Title: Zymomonas mobilis ZMO1355 (ABC transporter related protein)

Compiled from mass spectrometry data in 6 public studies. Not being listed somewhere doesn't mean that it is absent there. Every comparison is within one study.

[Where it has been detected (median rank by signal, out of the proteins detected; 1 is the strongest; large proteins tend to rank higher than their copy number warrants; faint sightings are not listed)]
cultured cells; rank 450 of 1500 (6 studies, 220 to 910)

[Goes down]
cellobiose-adapted growth vs glucose growth — cell pellets of Zymomonas mobilis ZM4 expressing Caulobacter crescentus glycosyl hydrolase GH3 — 5.8-fold (n=3)
aerobic vs anaerobic growth, rich medium, stationary phase — Zymomonas mobilis ZM4 cells grown in rich medium with glucose — 1.9-fold (n=3)
ammonium-limited shift to N2 fixation (2 h) vs ammonium-replete control at 2 h — anaerobic minimal-medium cultures of Zymomonas mobilis ZM4 grown on glucose — 3.8-fold (n=2)
6 h vs first sample during ammonium-limited shift to N2 fixation — anaerobic minimal-medium cultures of Zymomonas mobilis ZM4 grown on glucose — 5.2-fold (n=3)
0.3 M ethanol vs untreated minimal medium — Zymomonas mobilis ZM4 cultures grown anaerobically — 1.6-fold (n=3)
0.6 M ethanol vs untreated minimal medium — Zymomonas mobilis ZM4 cultures grown anaerobically — 1.7-fold (n=3)
0.8 M ethanol vs untreated minimal medium — Zymomonas mobilis ZM4 cultures grown anaerobically — 1.7-fold (n=3)
0.1 M isobutanol vs untreated minimal medium — Zymomonas mobilis ZM4 cultures grown anaerobically — 1.7-fold (n=4)
0.15 M isobutanol vs untreated minimal medium — Zymomonas mobilis ZM4 cultures grown anaerobically — 2.4-fold (n=4)